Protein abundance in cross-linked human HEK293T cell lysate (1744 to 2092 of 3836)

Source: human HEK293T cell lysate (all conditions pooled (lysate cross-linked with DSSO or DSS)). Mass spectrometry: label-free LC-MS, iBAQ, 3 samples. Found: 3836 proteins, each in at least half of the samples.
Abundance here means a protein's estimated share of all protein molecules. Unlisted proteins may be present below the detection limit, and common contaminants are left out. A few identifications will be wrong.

gene	accession	name	amount (ppm)
NUP155	O75694	Nuclear pore complex protein Nup155	29
POLDIP3	Q9BY77	Polymerase delta-interacting protein 3	29
GPHN	Q9NQX3	Gephyrin	29
RALY	Q9UKM9	RNA-binding protein Raly	29
UPF3B	Q9BZI7	Regulator of nonsense transcripts 3B	29
GUK1	Q16774	Guanylate kinase	29
PPP6R1	Q9UPN7	Serine/threonine-protein phosphatase 6 regulatory subunit 1	29
UBE2Q1/UBE2Q2	Q7Z7E8	Ubiquitin-conjugating enzyme E2 Q1	29
SIRT1	Q96EB6	NAD-dependent protein deacetylase sirtuin-1	29
FLII	Q13045	Protein flightless-1 homolog	29
GEMIN4	P57678	Gem-associated protein 4	29
TOP1	P11387	DNA topoisomerase 1	29
MSI2	Q96DH6	RNA-binding protein Musashi homolog 2	28
WDR54	Q9H977	WD repeat-containing protein 54	28
DNAJB11	Q9UBS4	DnaJ homolog subfamily B member 11	28
LIN7C	Q9NUP9	Protein lin-7 homolog C	28
MMTAG2	Q9BU76	Multiple myeloma tumor-associated protein 2	28
QDPR	P09417	Dihydropteridine reductase	28
EIF2B5	Q13144	Translation initiation factor eIF2B subunit epsilon	28
GABARAPL1/GABARAP	Q9H0R8	Gamma-aminobutyric acid receptor-associated protein-like 1	28
NELFA	Q9H3P2	Negative elongation factor A	28
DSG2	Q14126	Desmoglein-2	28
EPN1	Q9Y6I3	Epsin-1	28
DPH7	Q9BTV6	Diphthine methyltransferase	28
PELO	Q9BRX2	Protein pelota homolog	28
CNOT3	O75175	CCR4-NOT transcription complex subunit 3	28
SRXN1	Q9BYN0	Sulfiredoxin-1	28
EXOSC10	Q01780	Exosome complex component 10	28
DCP1A	Q9NPI6	mRNA-decapping enzyme 1A	28
RRP1B	Q14684	Ribosomal RNA processing protein 1 homolog B	28
SNX27	Q96L92	Sorting nexin-27	27
ADD1	P35611	Alpha-adducin	27
ARIH2	O95376	E3 ubiquitin-protein ligase ARIH2	27
DYNLT1	P63172	Dynein light chain Tctex-type 1	27
UCK1	Q9HA47	Uridine-cytidine kinase 1	27
MMACHC	Q9Y4U1	Cyanocobalamin reductase / alkylcobalamin dealkylase	27
MTR	Q99707	Methionine synthase	27
DNAJB6	O75190	DnaJ homolog subfamily B member 6	27
RRBP1	Q9P2E9	Ribosome-binding protein 1	27
PRKAA1	Q13131	5'-AMP-activated protein kinase catalytic subunit alpha-1	27
ANKRD17	O75179	Ankyrin repeat domain-containing protein 17	27
NCBP2	P52298	Nuclear cap-binding protein subunit 2	27
CHM	P24386	Rab proteins geranylgeranyltransferase component A 1	27
CUSTOS	Q96C57	Protein CUSTOS	27
SEC23B	Q15437	Protein transport protein Sec23B	27
MED11	Q9P086	Mediator of RNA polymerase II transcription subunit 11	27
DPP9	Q86TI2	Dipeptidyl peptidase 9	26
IRF3	Q14653	Interferon regulatory factor 3	26
TMX1	Q9H3N1	Thioredoxin-related transmembrane protein 1	26
POLR2A	P24928	DNA-directed RNA polymerase II subunit RPB1	26
POLR2G	P62487	DNA-directed RNA polymerase II subunit RPB7	26
MNAT1	P51948	CDK-activating kinase assembly factor MAT1	26
EMG1	Q92979	Ribosomal RNA small subunit methyltransferase NEP1	26
ARRB2	P32121	Beta-arrestin-2	26
ARFGAP2	Q8N6H7	ADP-ribosylation factor GTPase-activating protein 2	26
CAT	P04040	Catalase	26
NELFE	P18615	Negative elongation factor E	26
GLMN	Q92990	Glomulin	26
UBE2H	P62256	Ubiquitin-conjugating enzyme E2 H	26
NIT1	Q86X76	Deaminated glutathione amidase	26
HCFC1	P51610	Host cell factor 1	26
GGPS1	O95749	Geranylgeranyl pyrophosphate synthase	26
STX12	Q86Y82	Syntaxin-12	26
TLE1	Q04724	Transducin-like enhancer protein 1	26
DHX57	Q6P158	Putative ATP-dependent RNA helicase DHX57	26
ATP6V1H	Q9UI12	V-type proton ATPase subunit H	26
UBFD1	O14562	Ubiquitin domain-containing protein UBFD1	26
ASS1	P00966	Argininosuccinate synthase	26
NIP7	Q9Y221	60S ribosome subunit biogenesis protein NIP7 homolog	26
PHKG2	P15735	Phosphorylase b kinase gamma catalytic chain, liver/testis isoform	26
CUTC	Q9NTM9	Copper homeostasis protein cutC homolog	26
SESN2	P58004	Sestrin-2	26
CTNNA1	P35221	Catenin alpha-1	26
GGA2	Q9UJY4	ADP-ribosylation factor-binding protein GGA2	26
ZC3HC1	Q86WB0	Zinc finger C3HC-type protein 1	26
CXorf38	Q8TB03	Uncharacterized protein CXorf38	25
ANXA1	P04083	Annexin A1	25
HSP90AB4P	Q58FF6	Putative heat shock protein HSP 90-beta 4	25
HSD17B10	Q99714	3-hydroxyacyl-CoA dehydrogenase type-2	25
CELF1	Q92879	CUGBP Elav-like family member 1	25
RBM7	Q9Y580	RNA-binding protein 7	25
RBM34	P42696	RNA-binding protein 34	25
PANK4	Q9NVE7	4'-phosphopantetheine phosphatase	25
YOD1	Q5VVQ6	Ubiquitin thioesterase OTU1	25
DDOST	P39656	Dolichyl-diphosphooligosaccharide--protein glycosyltransferase 48 kDa subunit	25
DSP	P15924	Desmoplakin	25
CIP2A	Q8TCG1	Protein CIP2A	25
DHX38	Q92620	Pre-mRNA-splicing factor ATP-dependent RNA helicase PRP16	25
ENO2	P09104	Gamma-enolase	25
PRAF2	O60831	PRA1 family protein 2	25
ATG5	Q9H1Y0	Autophagy protein 5	25
PTER	Q96BW5	N-acetyltaurine hydrolase	25
SWAP70	Q9UH65	Switch-associated protein 70	25
TRMT2A	Q8IZ69	tRNA (uracil-5-)-methyltransferase homolog A	25
HSD17B12	Q53GQ0	Very-long-chain 3-oxoacyl-CoA reductase	25
MID1IP1	Q9NPA3	Mid1-interacting protein 1	25
PPIL3	Q9H2H8	Peptidyl-prolyl cis-trans isomerase-like 3	25
PPAN	Q9NQ55	Suppressor of SWI4 1 homolog	25
XYLB	O75191	Xylulose kinase	25
CTNND1	O60716	Catenin delta-1	25
DDX18	Q9NVP1	ATP-dependent RNA helicase DDX18	24
NUP107	P57740	Nuclear pore complex protein Nup107	24
METTL3	Q86U44	N(6)-adenosine-methyltransferase catalytic subunit METTL3	24
NUP205	Q92621	Nuclear pore complex protein Nup205	24
GTF3C5	Q9Y5Q8	General transcription factor 3C polypeptide 5	24
LARP7	Q4G0J3	La-related protein 7	24
NUB1	Q9Y5A7	NEDD8 ultimate buster 1	24
BLOC1S3	Q6QNY0	Biogenesis of lysosome-related organelles complex 1 subunit 3	24
RNF20	Q5VTR2	E3 ubiquitin-protein ligase BRE1A	24
PRMT7	Q9NVM4	Protein arginine N-methyltransferase 7	24
RABIF	P47224	Guanine nucleotide exchange factor MSS4	24
TTC5	Q8N0Z6	Tetratricopeptide repeat protein 5	24
MTDH	Q86UE4	Protein LYRIC	24
NOC4L	Q9BVI4	Nucleolar complex protein 4 homolog	24
CKAP5	Q14008	Cytoskeleton-associated protein 5	24
GALE	Q14376	UDP-glucose 4-epimerase	24
MRE11	P49959	Double-strand break repair protein MRE11	24
SEC16A	O15027	Protein transport protein Sec16A	24
PAIP1	Q9H074	Polyadenylate-binding protein-interacting protein 1	24
UAP1L1	Q3KQV9	UDP-N-acetylhexosamine pyrophosphorylase-like protein 1	24
TRIP6	Q15654	Thyroid receptor-interacting protein 6	24
GNAI2	P04899	Guanine nucleotide-binding protein G(i) subunit alpha-2	24
FAM118B	Q9BPY3	Protein FAM118B	24
PNN	Q9H307	Pinin	23
MANF	P55145	Mesencephalic astrocyte-derived neurotrophic factor	23
NLE1	Q9NVX2	Notchless protein homolog 1	23
RPS6KA6	Q9UK32	Ribosomal protein S6 kinase alpha-6	23
PPP1R12A	O14974	Protein phosphatase 1 regulatory subunit 12A	23
SNAPIN	O95295	SNARE-associated protein Snapin	23
RANBP9	Q96S59	Ran-binding protein 9	23
NXF1	Q9UBU9	Nuclear RNA export factor 1	23
PRRC2A	P48634	Protein PRRC2A	23
THG1L	Q9NWX6	Probable tRNA(His) guanylyltransferase	23
SURF2	Q15527	Surfeit locus protein 2	23
LYPLAL1	Q5VWZ2	Lysophospholipase-like protein 1	23
KRI1	Q8N9T8	Protein KRI1 homolog	23
TPMT	P51580	Thiopurine S-methyltransferase	23
ARHGEF1	Q92888	Rho guanine nucleotide exchange factor 1	23
GOPC	Q9HD26	Golgi-associated PDZ and coiled-coil motif-containing protein	23
GNB1L	Q9BYB4	Guanine nucleotide-binding protein subunit beta-like protein 1	23
ABI2	Q9NYB9	Abl interactor 2	23
RBM26	Q5T8P6	RNA-binding protein 26	23
MVK	Q03426	Mevalonate kinase	23
NEMF	O60524	Ribosome quality control complex subunit NEMF	23
POLR3B	Q9NW08	DNA-directed RNA polymerase III subunit RPC2	22
CMTR1	Q8N1G2	Cap-specific mRNA (nucleoside-2'-O-)-methyltransferase 1	22
CDKN2AIPNL	Q96HQ2	CDKN2AIP N-terminal-like protein	22
TRAFD1	O14545	TRAF-type zinc finger domain-containing protein 1	22
SRRM1	Q8IYB3	Serine/arginine repetitive matrix protein 1	22
CRLF3	Q8IUI8	Cytokine receptor-like factor 3	22
HMOX2	P30519	Heme oxygenase 2	22
GTF2I	P78347	General transcription factor II-I	22
ECHS1	P30084	Enoyl-CoA hydratase, mitochondrial	22
AGPS	O00116	Alkyldihydroxyacetonephosphate synthase, peroxisomal	22
CDC73	Q6P1J9	Parafibromin	22
TERF2IP	Q9NYB0	Telomeric repeat-binding factor 2-interacting protein 1	22
DCUN1D5	Q9BTE7	DCN1-like protein 5	22
C1D	Q13901	Nuclear nucleic acid-binding protein C1D	22
ARHGEF2	Q92974	Rho guanine nucleotide exchange factor 2	22
CCAR1	Q8IX12	Cell division cycle and apoptosis regulator protein 1	22
AAGAB	Q6PD74	Alpha- and gamma-adaptin-binding protein p34	22
TCF25	Q9BQ70	Ribosome quality control complex subunit TCF25	22
TBL3	Q12788	Transducin beta-like protein 3	22
SHMT2	P34897	Serine hydroxymethyltransferase, mitochondrial	22
ELP3	Q9H9T3	Elongator complex protein 3	22
ACTL6A	O96019	Actin-like protein 6A	22
PITPNA	Q00169	Phosphatidylinositol transfer protein alpha isoform	22
UBAC1	Q9BSL1	Ubiquitin-associated domain-containing protein 1	22
MSTO1	Q9BUK6	Protein misato homolog 1	22
RAB1A	P62820	Ras-related protein Rab-1A	22
RAB3GAP1	Q15042	Rab3 GTPase-activating protein catalytic subunit	22
GSN	P06396	Gelsolin	22
TRAF2	Q12933	TNF receptor-associated factor 2	22
IGF2R	P11717	Cation-independent mannose-6-phosphate receptor	22
PRIM1	P49642	DNA primase small subunit	22
EBNA1BP2	Q99848	Probable rRNA-processing protein EBP2	22
TMOD3	Q9NYL9	Tropomodulin-3	22
UBR4	Q5T4S7	E3 ubiquitin-protein ligase UBR4	22
PCYT2	Q99447	Ethanolamine-phosphate cytidylyltransferase	22
SEC24C	P53992	Protein transport protein Sec24C	22
PPM1A	P35813	Protein phosphatase 1A	22
NCKAP1	Q9Y2A7	Nck-associated protein 1	22
TARBP2	Q15633	RISC-loading complex subunit TARBP2	22
RAB9A	P51151	Ras-related protein Rab-9A	22
BABAM1	Q9NWV8	BRISC and BRCA1-A complex member 1	22
TRIM25	Q14258	E3 ubiquitin/ISG15 ligase TRIM25	21
ZNHIT2	Q9UHR6	Zinc finger HIT domain-containing protein 2	21
CCDC8	Q9H0W5	Coiled-coil domain-containing protein 8	21
CNOT9	Q92600	CCR4-NOT transcription complex subunit 9	21
GFUS	Q13630	GDP-L-fucose synthase	21
RPF2	Q9H7B2	Ribosome production factor 2 homolog	21
COIL	P38432	Coilin	21
TCEAL4	Q96EI5	Transcription elongation factor A protein-like 4	21
SPAG7	O75391	Sperm-associated antigen 7	21
FTSJ1	Q9UET6	tRNA (cytidine(32)/guanosine(34)-2'-O)-methyltransferase	21
NPLOC4	Q8TAT6	Nuclear protein localization protein 4 homolog	21
C11orf98	E9PRG8	Uncharacterized protein C11orf98	21
RPL7L1	Q6DKI1	Ribosomal protein uL30-like	21
TRA2A	Q13595	Transformer-2 protein homolog alpha	21
UBR5	O95071	E3 ubiquitin-protein ligase UBR5	21
HOOK1	Q9UJC3	Protein Hook homolog 1	21
PPA2	Q9H2U2	Inorganic pyrophosphatase 2, mitochondrial	21
TPP1	O14773	Tripeptidyl-peptidase 1	21
ACTR1B	P42025	Beta-centractin	21
BRAT1	Q6PJG6	Integrator complex assembly factor BRAT1	21
REPS1	Q96D71	RalBP1-associated Eps domain-containing protein 1	21
GCFC2	P16383	Intron Large complex component GCFC2	21
SDF2L1	Q9HCN8	Stromal cell-derived factor 2-like protein 1	21
COMMD8	Q9NX08	COMM domain-containing protein 8	21
TRMT5	Q32P41	tRNA (guanine(37)-N(1))-methyltransferase	21
PLS1	Q14651	Plastin-1	20
NUDT4	Q9NZJ9	Diphosphoinositol polyphosphate phosphohydrolase 2	20
XRCC4	Q13426	DNA repair protein XRCC4	20
PANK3	Q9H999	Pantothenate kinase 3	20
UBE2Z	Q9H832	Ubiquitin-conjugating enzyme E2 Z	20
YTHDC2	Q9H6S0	3'-5' RNA helicase YTHDC2	20
PRKAG1	P54619	5'-AMP-activated protein kinase subunit gamma-1	20
DERA	Q9Y315	Deoxyribose-phosphate aldolase	20
RAB35	Q15286	Ras-related protein Rab-35	20
PDCD2	Q16342	Programmed cell death protein 2	20
DTWD2	Q8NBA8	tRNA-uridine aminocarboxypropyltransferase 2	20
USP22/USP27X	Q9UPT9	Ubiquitin carboxyl-terminal hydrolase 22	20
MYH14	Q7Z406	Myosin-14	20
GFER	P55789	FAD-linked sulfhydryl oxidase ALR	20
LAMP1	P11279	Lysosome-associated membrane glycoprotein 1	20
SUMF2	Q8NBJ7	Inactive C-alpha-formylglycine-generating enzyme 2	20
ARFGAP1	Q8N6T3	ADP-ribosylation factor GTPase-activating protein 1	20
ANKHD1	Q8IWZ3	Ankyrin repeat and KH domain-containing protein 1	20
SNX9	Q9Y5X1	Sorting nexin-9	20
IK	Q13123	Protein Red	20
TRIM65	Q6PJ69	E3 ubiquitin-protein ligase TRIM65	20
THTPA	Q9BU02	Thiamine-triphosphatase	20
MAD1L1	Q9Y6D9	Mitotic spindle assembly checkpoint protein MAD1	20
RRP7A	Q9Y3A4	Ribosomal RNA-processing protein 7 homolog A	20
ATG4B	Q9Y4P1	Cysteine protease ATG4B	20
NFKBIB	Q15653	NF-kappa-B inhibitor beta	20
MAEA	Q7L5Y9	E3 ubiquitin-protein transferase MAEA	20
GNE	Q9Y223	Bifunctional UDP-N-acetylglucosamine 2-epimerase/N-acetylmannosamine kinase	20
TBL1XR1	Q9BZK7	F-box-like/WD repeat-containing protein TBL1XR1	20
RRP1	P56182	Ribosomal RNA processing protein 1 homolog A	20
GPX4	P36969	Phospholipid hydroperoxide glutathione peroxidase GPX4	20
HDHD2	Q9H0R4	Haloacid dehalogenase-like hydrolase domain-containing protein 2	20
TRMT10A	Q8TBZ6	tRNA methyltransferase 10 homolog A	20
STAT3	P40763	Signal transducer and activator of transcription 3	20
KTI12	Q96EK9	Protein KTI12 homolog	19
C19orf25	Q9UFG5	UPF0449 protein C19orf25	19
HGS	O14964	Hepatocyte growth factor-regulated tyrosine kinase substrate	19
ZFAND1	Q8TCF1	AN1-type zinc finger protein 1	19
STK24	Q9Y6E0	Serine/threonine-protein kinase 24	19
CASP7	P55210	Caspase-7	19
VPS28	Q9UK41	Vacuolar protein sorting-associated protein 28 homolog	19
CIAO2A	Q9H5X1	Cytosolic iron-sulfur assembly component 2A	19
MYO6	Q9UM54	Unconventional myosin-VI	19
SCRN3	Q0VDG4	Secernin-3	19
UBE3A	Q05086	Ubiquitin-protein ligase E3A	19
ZNF326	Q5BKZ1	DBIRD complex subunit ZNF326	19
BROX	Q5VW32	BRO1 domain-containing protein BROX	19
TMPO	P42167	Lamina-associated polypeptide 2, isoforms beta/gamma	19
MAPK9/MAPK10	P45984	Mitogen-activated protein kinase 9	19
NUP85	Q9BW27	Nuclear pore complex protein Nup85	19
TTC27	Q6P3X3	Tetratricopeptide repeat protein 27	19
GCLC	P48506	Glutamate--cysteine ligase catalytic subunit	19
SYMPK	Q92797	Symplekin	19
MAP1B	P46821	Microtubule-associated protein 1B	19
ANKRD39	Q53RE8	Ankyrin repeat domain-containing protein 39	19
ZCCHC3	Q9NUD5	Zinc finger CCHC domain-containing protein 3	19
PAGR1	Q9BTK6	PAXIP1-associated glutamate-rich protein 1	19
BLOC1S2	Q6QNY1	Biogenesis of lysosome-related organelles complex 1 subunit 2	19
ACIN1	Q9UKV3	Apoptotic chromatin condensation inducer in the nucleus	19
VASP	P50552	Vasodilator-stimulated phosphoprotein	19
WBP11	Q9Y2W2	WW domain-binding protein 11	19
RUFY1	Q96T51	RUN and FYVE domain-containing protein 1	19
COA4	Q9NYJ1	Cytochrome c oxidase assembly factor 4 homolog, mitochondrial	19
MKRN2	Q9H000	E3 ubiquitin-protein ligase makorin-2	19
PRPF39	Q86UA1	Pre-mRNA-processing factor 39	19
WDR70	Q9NW82	WD repeat-containing protein 70	19
ACTR8	Q9H981	Actin-related protein 8	19
CNOT2	Q9NZN8	CCR4-NOT transcription complex subunit 2	19
TPRKB	Q9Y3C4	EKC/KEOPS complex subunit TPRKB	19
NUP88	Q99567	Nuclear pore complex protein Nup88	19
METTL16	Q86W50	RNA N(6)-adenosine-methyltransferase METTL16	19
P3H1	Q32P28	Prolyl 3-hydroxylase 1	19
MEPCE	Q7L2J0	7SK snRNA methylphosphate capping enzyme	18
SAMD4B	Q5PRF9	Protein Smaug homolog 2	18
UBE3C	Q15386	Ubiquitin-protein ligase E3C	18
VPS33A	Q96AX1	Vacuolar protein sorting-associated protein 33A	18
NUDT2	P50583	Bis(5'-nucleosyl)-tetraphosphatase [asymmetrical]	18
ATP2A2	P16615	Sarcoplasmic/endoplasmic reticulum calcium ATPase 2	18
HNRNPLL	Q8WVV9	Heterogeneous nuclear ribonucleoprotein L-like	18
NOL7	Q9UMY1	U3 small nucleolar RNA-associated protein NOL7	18
RBM22	Q9NW64	Pre-mRNA-splicing factor RBM22	18
SCAMP1	O15126	Secretory carrier-associated membrane protein 1	18
CFDP1	Q9UEE9	Craniofacial development protein 1	18
C1orf122	Q6ZSJ8	Uncharacterized protein C1orf122	18
RRP12	Q5JTH9	RRP12-like protein	18
LLGL1	Q15334	Lethal(2) giant larvae protein homolog 1	18
METTL26	Q96S19	Methyltransferase-like 26	18
TNKS1BP1	Q9C0C2	182 kDa tankyrase-1-binding protein	18
NECAP2	Q9NVZ3	Adaptin ear-binding coat-associated protein 2	18
RABEP1	Q15276	Rab GTPase-binding effector protein 1	18
SEPTIN8	Q92599	Septin-8	18
ASCC2	Q9H1I8	Activating signal cointegrator 1 complex subunit 2	18
MAPKAPK3	Q16644	MAP kinase-activated protein kinase 3	18
ABT1	Q9ULW3	Activator of basal transcription 1	18
RANBP2	P49792	E3 SUMO-protein ligase RanBP2	18
SHTN1	A0MZ66	Shootin-1	18
CCDC22	O60826	Coiled-coil domain-containing protein 22	18
POLA1	P09884	DNA polymerase alpha catalytic subunit	18
RCHY1	Q96PM5	RING finger and CHY zinc finger domain-containing protein 1	18
LSM14A	Q8ND56	Protein LSM14 homolog A	18
RAB21	Q9UL25	Ras-related protein Rab-21	18
PAPSS2	O95340	Bifunctional 3'-phosphoadenosine 5'-phosphosulfate synthase 2	18
CTPS2	Q9NRF8	CTP synthase 2	18
NAGK	Q9UJ70	N-acetyl-D-glucosamine kinase	18
POP4	O95707	Ribonuclease P protein subunit p29	18
ANKRD28	O15084	Serine/threonine-protein phosphatase 6 regulatory ankyrin repeat subunit A	17
TSG101	Q99816	Tumor susceptibility gene 101 protein	17
DDX42	Q86XP3	ATP-dependent RNA helicase DDX42	17
FN3KRP	Q9HA64	Ketosamine-3-kinase	17
LAMTOR1	Q6IAA8	Ragulator complex protein LAMTOR1	17
TRAPPC1	Q9Y5R8	Trafficking protein particle complex subunit 1	17
PKN1	Q16512	Serine/threonine-protein kinase N1	17
ECD	O95905	Protein ecdysoneless homolog	17
GEMIN6	Q8WXD5	Gem-associated protein 6	17
METTL5	Q9NRN9	rRNA N(6)-adenosine-methyltransferase METTL5	17
GTF3C4	Q9UKN8	General transcription factor 3C polypeptide 4	17
LCMT1	Q9UIC8	Leucine carboxyl methyltransferase 1	17
MED22	Q15528	Mediator of RNA polymerase II transcription subunit 22	17
TTC33	Q6PID6	Tetratricopeptide repeat protein 33	17
QRICH1	Q2TAL8	Transcriptional regulator QRICH1	17
NIBAN2	Q96TA1	Protein Niban 2	17
DDX54	Q8TDD1	ATP-dependent RNA helicase DDX54	17
ACY1	Q03154	Aminoacylase-1	17
ARIH1	Q9Y4X5	E3 ubiquitin-protein ligase ARIH1	17
CASP6	P55212	Caspase-6	17
DVL2	O14641	Segment polarity protein dishevelled homolog DVL-2	17
RPAP2	Q8IXW5	Putative RNA polymerase II subunit B1 CTD phosphatase RPAP2	17
MBP	P02686	Myelin basic protein	17
KCTD15	Q96SI1	BTB/POZ domain-containing protein KCTD15	17
ZC3H18	Q86VM9	Zinc finger CCCH domain-containing protein 18	17
CDC45	O75419	Cell division control protein 45 homolog	17
POLD3	Q15054	DNA polymerase delta subunit 3	17
KDM3B	Q7LBC6	Lysine-specific demethylase 3B	17
XAB2	Q9HCS7	Pre-mRNA-splicing factor SYF1	17
CCDC137	Q6PK04	Coiled-coil domain-containing protein 137	17
MYDGF	Q969H8	Myeloid-derived growth factor	17
RBM17	Q96I25	Splicing factor 45	17
DNAJC5	Q9H3Z4	DnaJ homolog subfamily C member 5	17
OXSR1	O95747	Serine/threonine-protein kinase OSR1	17